## ECRG4 Augurin, Homo sapiens

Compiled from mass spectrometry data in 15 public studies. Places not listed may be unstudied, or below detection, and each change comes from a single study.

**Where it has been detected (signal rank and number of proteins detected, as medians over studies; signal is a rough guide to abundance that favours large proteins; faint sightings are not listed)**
- cerebrospinal fluid: rank 240 of 920 (9 studies, middle half 210 to 310)
- inner annulus fibrosus: rank 310 of 970 (1 study)
- outer annulus fibrosus: rank 430 of 1500 (1 study)
- articular cartilage: rank 810 of 3800 (2 studies, 68 to 1500)
- NP/inner annulus fibrosus: rank 620 of 990 (1 study)
- cartilage chondrocytes: rank 1300 of 3100 (1 study)
- articular chondrocytes: rank 3600 of 7200 (1 study)

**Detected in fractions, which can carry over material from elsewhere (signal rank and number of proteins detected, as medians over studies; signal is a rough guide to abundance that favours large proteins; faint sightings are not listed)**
- osteochondral explant culture medium, culture medium: rank 81 of 450 (1 study)
- articular cartilage explants, culture medium: rank 100 of 460 (1 study)
- cerebrospinal fluid, bead-enriched fraction: rank 400 of 1500 (1 study)